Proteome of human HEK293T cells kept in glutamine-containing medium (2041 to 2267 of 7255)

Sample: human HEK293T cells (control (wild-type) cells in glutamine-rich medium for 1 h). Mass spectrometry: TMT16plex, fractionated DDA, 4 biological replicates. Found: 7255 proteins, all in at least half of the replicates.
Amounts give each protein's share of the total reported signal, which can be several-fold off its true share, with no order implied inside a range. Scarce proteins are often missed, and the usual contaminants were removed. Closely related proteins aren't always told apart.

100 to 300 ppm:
{"Symbol": "ADD2", "Accession": "P35612"}
{"Symbol": "ADPRS", "Accession": "Q9NX46"}
{"Symbol": "ARHGEF7", "Accession": "Q14155"}
{"Symbol": "BRD8", "Accession": "Q9H0E9"}
{"Symbol": "CHID1", "Accession": "Q9BWS9"}
{"Symbol": "CHMP2A", "Accession": "O43633"}
{"Symbol": "COMT", "Accession": "P21964"}
{"Symbol": "CSTF2", "Accession": "P33240"}
{"Symbol": "DCTN3", "Accession": "O75935"}
{"Symbol": "DCXR", "Accession": "Q7Z4W1"}
{"Symbol": "DNAJC10", "Accession": "Q8IXB1"}
{"Symbol": "DPH5", "Accession": "Q9H2P9"}
{"Symbol": "EIF2B2", "Accession": "P49770"}
{"Symbol": "ERCC2", "Accession": "P18074"}
{"Symbol": "EXOC5", "Accession": "O00471"}
{"Symbol": "FAHD2A", "Accession": "Q96GK7"}
{"Symbol": "FAM98B", "Accession": "Q52LJ0"}
{"Symbol": "FLOT2", "Accession": "Q14254"}
{"Symbol": "GIT1", "Accession": "Q9Y2X7"}
{"Symbol": "GPRIN1", "Accession": "Q7Z2K8"}
{"Symbol": "GTF2F1", "Accession": "P35269"}
{"Symbol": "HSDL2", "Accession": "Q6YN16"}
{"Symbol": "LLGL1", "Accession": "Q15334"}
{"Symbol": "LRRC57", "Accession": "Q8N9N7"}
{"Symbol": "LTN1", "Accession": "O94822"}
{"Symbol": "MED23", "Accession": "Q9ULK4"}
{"Symbol": "MPST", "Accession": "P25325"}
{"Symbol": "NDUFA7", "Accession": "O95182"}
{"Symbol": "NELFE", "Accession": "P18615"}
{"Symbol": "NOP16", "Accession": "Q9Y3C1"}
{"Symbol": "PIK3C2A", "Accession": "O00443"}
{"Symbol": "PIN1", "Accession": "Q13526"}
{"Symbol": "PLAA", "Accession": "Q9Y263"}
{"Symbol": "PLPBP", "Accession": "O94903"}
{"Symbol": "PPIL4", "Accession": "Q8WUA2"}
{"Symbol": "PPP3CA", "Accession": "Q08209"}
{"Symbol": "PRPF38B", "Accession": "Q5VTL8"}
{"Symbol": "QKI", "Accession": "Q96PU8"}
{"Symbol": "RACGAP1", "Accession": "Q9H0H5"}
{"Symbol": "RSF1", "Accession": "Q96T23"}
{"Symbol": "SAP30BP", "Accession": "Q9UHR5"}
{"Symbol": "SEPHS1", "Accession": "P49903"}
{"Symbol": "SYNE2", "Accession": "Q8WXH0"}
{"Symbol": "TMF1", "Accession": "P82094"}
{"Symbol": "TRIP10", "Accession": "Q15642"}
{"Symbol": "TXN2", "Accession": "Q99757"}
{"Symbol": "UBE4A", "Accession": "Q14139"}
{"Symbol": "UBR7", "Accession": "Q8N806"}
{"Symbol": "VPS53", "Accession": "Q5VIR6"}
{"Symbol": "ZNF622", "Accession": "Q969S3"}

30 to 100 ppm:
{"Gene": "AASS", "Accession": "Q9UDR5"}
{"Gene": "ADD3", "Accession": "Q9UEY8"}
{"Gene": "AK4", "Accession": "P27144"}
{"Gene": "ALDH5A1", "Accession": "P51649"}
{"Gene": "ANK3", "Accession": "Q12955"}
{"Gene": "ANXA3", "Accession": "P12429"}
{"Gene": "APOO", "Accession": "Q9BUR5"}
{"Gene": "APPL1", "Accession": "Q9UKG1"}
{"Gene": "ARFGEF1", "Accession": "Q9Y6D6"}
{"Gene": "ARHGAP35", "Accession": "Q9NRY4"}
{"Gene": "ARL2", "Accession": "P36404"}
{"Gene": "ARMT1", "Accession": "Q9H993"}
{"Gene": "ARPC3", "Accession": "O15145"}
{"Gene": "ARPC4", "Accession": "P59998"}
{"Gene": "ATAD3B", "Accession": "Q5T9A4"}
{"Gene": "ATL2", "Accession": "Q8NHH9"}
{"Gene": "ATP6V1H", "Accession": "Q9UI12"}
{"Gene": "ATPAF1", "Accession": "Q5TC12"}
{"Gene": "CA2", "Accession": "P00918"}
{"Gene": "CADM1", "Accession": "Q9BY67"}
{"Gene": "CCDC93", "Accession": "Q567U6"}
{"Gene": "CDC16", "Accession": "Q13042"}
{"Gene": "CDC40", "Accession": "O60508"}
{"Gene": "CDK2", "Accession": "P24941"}
{"Gene": "CDK7", "Accession": "P50613"}
{"Gene": "CEP131", "Accession": "Q9UPN4"}
{"Gene": "CHMP2B", "Accession": "Q9UQN3"}
{"Gene": "CHMP5", "Accession": "Q9NZZ3"}
{"Gene": "CLIC1", "Accession": "O00299"}
{"Gene": "COA6", "Accession": "Q5JTJ3"}
{"Gene": "COIL", "Accession": "P38432"}
{"Gene": "COPS8", "Accession": "Q99627"}
{"Gene": "CRMP1", "Accession": "Q14194"}
{"Gene": "CSNK1E", "Accession": "P49674"}
{"Gene": "CSTF1", "Accession": "Q05048"}
{"Gene": "CTCF", "Accession": "P49711"}
{"Gene": "DCAF13", "Accession": "Q9NV06"}
{"Gene": "DCTPP1", "Accession": "Q9H773"}
{"Gene": "DCUN1D1", "Accession": "Q96GG9"}
{"Gene": "DDX50", "Accession": "Q9BQ39"}
{"Gene": "DHTKD1", "Accession": "Q96HY7"}
{"Gene": "DHX57", "Accession": "Q6P158"}
{"Gene": "DNAJC11", "Accession": "Q9NVH1"}
{"Gene": "DNAJC13", "Accession": "O75165"}
{"Gene": "EIF2B5", "Accession": "Q13144"}
{"Gene": "ETFDH", "Accession": "Q16134"}
{"Gene": "EXOC2", "Accession": "Q96KP1"}
{"Gene": "EXOSC8", "Accession": "Q96B26"}
{"Gene": "FKBP8", "Accession": "Q14318"}
{"Gene": "FNBP4", "Accession": "Q8N3X1"}
{"Gene": "GADD45GIP1", "Accession": "Q8TAE8"}
{"Gene": "GALNT2", "Accession": "Q10471"}
{"Gene": "GET4", "Accession": "Q7L5D6"}
{"Gene": "GNAI2", "Accession": "P04899"}
{"Gene": "GNG5", "Accession": "P63218"}
{"Gene": "GNPAT", "Accession": "O15228"}
{"Gene": "GOSR1", "Accession": "O95249"}
{"Gene": "HEBP2", "Accession": "Q9Y5Z4"}
{"Gene": "HEXB", "Accession": "P07686"}
{"Gene": "HIP1R", "Accession": "O75146"}
{"Gene": "IDH3B", "Accession": "O43837"}
{"Gene": "INTS13", "Accession": "Q9NVM9"}
{"Gene": "ISYNA1", "Accession": "Q9NPH2"}
{"Gene": "JPT1", "Accession": "Q9UK76"}
{"Gene": "KCTD12", "Accession": "Q96CX2"}
{"Gene": "KDM5C", "Accession": "P41229"}
{"Gene": "KIF14", "Accession": "Q15058"}
{"Gene": "KIF15", "Accession": "Q9NS87"}
{"Gene": "KIF20A", "Accession": "O95235"}
{"Gene": "KIF20B", "Accession": "Q96Q89"}
{"Gene": "KIN", "Accession": "O60870"}
{"Gene": "LANCL1", "Accession": "O43813"}
{"Gene": "LCLAT1", "Accession": "Q6UWP7"}
{"Gene": "LSM14A", "Accession": "Q8ND56"}
{"Gene": "LSS", "Accession": "P48449"}
{"Gene": "LTV1", "Accession": "Q96GA3"}
{"Gene": "LUC7L", "Accession": "Q9NQ29"}
{"Gene": "MAD1L1", "Accession": "Q9Y6D9"}
{"Gene": "MAIP1", "Accession": "Q8WWC4"}
{"Gene": "METTL16", "Accession": "Q86W50"}
{"Gene": "MID1", "Accession": "O15344"}
{"Gene": "MRPL17", "Accession": "Q9NRX2"}
{"Gene": "MSH3", "Accession": "P20585"}
{"Gene": "NBN", "Accession": "O60934"}
{"Gene": "NCAPD3", "Accession": "P42695"}
{"Gene": "NCBP3", "Accession": "Q53F19"}
{"Gene": "NCOR1", "Accession": "O75376"}
{"Gene": "NDRG1", "Accession": "Q92597"}
{"Gene": "NDUFB5", "Accession": "O43674"}
{"Gene": "NDUFV2", "Accession": "P19404"}
{"Gene": "NECAP2", "Accession": "Q9NVZ3"}
{"Gene": "NEDD1", "Accession": "Q8NHV4"}
{"Gene": "NFKB2", "Accession": "Q00653"}
{"Gene": "NHLRC2", "Accession": "Q8NBF2"}
{"Gene": "NHP2", "Accession": "Q9NX24"}
{"Gene": "NIBAN2", "Accession": "Q96TA1"}
{"Gene": "NOVA2", "Accession": "Q9UNW9"}
{"Gene": "NSMCE3", "Accession": "Q96MG7"}
{"Gene": "NUDCD3", "Accession": "Q8IVD9"}
{"Gene": "NUDT16", "Accession": "Q96DE0"}
{"Gene": "NUF2", "Accession": "Q9BZD4"}
{"Gene": "NUMB", "Accession": "P49757"}
{"Gene": "NUP85", "Accession": "Q9BW27"}
{"Gene": "OCIAD1", "Accession": "Q9NX40"}
{"Gene": "OTUB1", "Accession": "Q96FW1"}
{"Gene": "PAF1", "Accession": "Q8N7H5"}
{"Gene": "PAIP1", "Accession": "Q9H074"}
{"Gene": "PDLIM3", "Accession": "Q53GG5"}
{"Gene": "PGLS", "Accession": "O95336"}
{"Gene": "PLEKHA5", "Accession": "Q9HAU0"}
{"Gene": "PNO1", "Accession": "Q9NRX1"}
{"Gene": "POLD2", "Accession": "P49005"}
{"Gene": "PPFIA1", "Accession": "Q13136"}
{"Gene": "PPIG", "Accession": "Q13427"}
{"Gene": "PPIL3", "Accession": "Q9H2H8"}
{"Gene": "PRKAA1", "Accession": "Q13131"}
{"Gene": "PRKAG1", "Accession": "P54619"}
{"Gene": "PRKRA", "Accession": "O75569"}
{"Gene": "PSMF1", "Accession": "Q92530"}
{"Gene": "PTMA", "Accession": "P06454"}
{"Gene": "PURA", "Accession": "Q00577"}
{"Gene": "QPRT", "Accession": "Q15274"}
{"Gene": "QSOX2", "Accession": "Q6ZRP7"}
{"Gene": "RABGAP1", "Accession": "Q9Y3P9"}
{"Gene": "RBM34", "Accession": "P42696"}
{"Gene": "RIOK1", "Accession": "Q9BRS2"}
{"Gene": "RNF214", "Accession": "Q8ND24"}
{"Gene": "RNGTT", "Accession": "O60942"}
{"Gene": "RPF2", "Accession": "Q9H7B2"}
{"Gene": "SACS", "Accession": "Q9NZJ4"}
{"Gene": "SBNO1", "Accession": "A3KN83"}
{"Gene": "SCAF1", "Accession": "Q9H7N4"}
{"Gene": "SCAF4", "Accession": "O95104"}
{"Gene": "SCO1", "Accession": "O75880"}
{"Gene": "SEC24A", "Accession": "O95486"}
{"Gene": "SEC24B", "Accession": "O95487"}
{"Gene": "SETDB1", "Accession": "Q15047"}
{"Gene": "SIRT1", "Accession": "Q96EB6"}
{"Gene": "SLC25A1", "Accession": "P53007"}
{"Gene": "SLC25A12", "Accession": "O75746"}
{"Gene": "SMAP1", "Accession": "Q8IYB5"}
{"Gene": "SMNDC1", "Accession": "O75940"}
{"Gene": "SNAP29", "Accession": "O95721"}
{"Gene": "SOD2", "Accession": "P04179"}
{"Gene": "SRCAP", "Accession": "Q6ZRS2"}
{"Gene": "STK10", "Accession": "O94804"}
{"Gene": "SURF6", "Accession": "O75683"}
{"Gene": "TBL2", "Accession": "Q9Y4P3"}
{"Gene": "TERF2IP", "Accession": "Q9NYB0"}
{"Gene": "THOC1", "Accession": "Q96FV9"}
{"Gene": "THOC7", "Accession": "Q6I9Y2"}
{"Gene": "TLN2", "Accession": "Q9Y4G6"}
{"Gene": "TMED5", "Accession": "Q9Y3A6"}
{"Gene": "TMED9", "Accession": "Q9BVK6"}
{"Gene": "TOMM22", "Accession": "Q9NS69"}
{"Gene": "TOPBP1", "Accession": "Q92547"}
{"Gene": "TOR1AIP1", "Accession": "Q5JTV8"}
{"Gene": "TRAPPC12", "Accession": "Q8WVT3"}
{"Gene": "TRIR", "Accession": "Q9BQ61"}
{"Gene": "TSG101", "Accession": "Q99816"}
{"Gene": "TYMS", "Accession": "P04818"}
{"Gene": "UBE2G1", "Accession": "P62253"}
{"Gene": "UBE2Q1", "Accession": "Q7Z7E8"}
{"Gene": "UBE4B", "Accession": "O95155"}
{"Gene": "UBLCP1", "Accession": "Q8WVY7"}
{"Gene": "UTP25", "Accession": "Q68CQ4"}
{"Gene": "VPS29", "Accession": "Q9UBQ0"}
{"Gene": "VPS36", "Accession": "Q86VN1"}
{"Gene": "WASHC4", "Accession": "Q2M389"}
{"Gene": "WDR44", "Accession": "Q5JSH3"}
{"Gene": "WDR48", "Accession": "Q8TAF3"}
{"Gene": "WTAP", "Accession": "Q15007"}
{"Gene": "XRCC1", "Accession": "P18887"}
{"Gene": "XRCC4", "Accession": "Q13426"}
{"Gene": "XRN1", "Accession": "Q8IZH2"}
{"Gene": "ZMAT2", "Accession": "Q96NC0"}
{"Gene": "ZMYM2", "Accession": "Q9UBW7"}